== Zea mays 6-phosphogluconate dehydrogenase_ decarboxylating (ZEAMMB73_Zm00001d035925) ==

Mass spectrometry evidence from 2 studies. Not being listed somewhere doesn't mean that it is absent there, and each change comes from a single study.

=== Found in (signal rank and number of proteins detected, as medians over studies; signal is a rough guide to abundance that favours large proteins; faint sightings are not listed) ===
- callus; no. 500 of 1400 (1 study)
- leaf; no. 620 of 1700 (1 study)

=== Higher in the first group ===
- callus induced from immature embryo (one month) vs immature embryo — callus induced in culture from immature zygotic embryos of maize Tuxpeño VS-535 vs immature zygotic embryos of maize Tuxpeño VS-535 — 6.2x (n=3)
- callus induced from mature embryo (one month) vs mature embryo — callus induced in culture from mature zygotic embryos of maize Tuxpeño VS-535 vs mature zygotic embryos of maize Tuxpeño VS-535 — quantified only in Callus from mature (n=3)

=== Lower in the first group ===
- water stress vs well-watered — leaves of drought-sensitive popcorn inbred line L61 (Zea mays var. everta) — 2x (n=3)